# HVO_0692, probable 6-oxopurine nucleoside phosphorylase in Haloferax volcanii

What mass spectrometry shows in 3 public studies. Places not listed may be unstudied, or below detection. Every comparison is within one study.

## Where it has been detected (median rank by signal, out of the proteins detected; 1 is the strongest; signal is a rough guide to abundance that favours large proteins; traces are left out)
* cultured cells	no. 210 of 2100 (2 studies, 150 to 280)

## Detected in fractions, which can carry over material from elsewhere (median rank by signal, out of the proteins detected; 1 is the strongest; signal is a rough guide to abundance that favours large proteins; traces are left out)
* cultured cells, soluble fraction	no. 420 of 2200 (1 study)
* cultured cells, membranes	no. 530 of 2200 (1 study)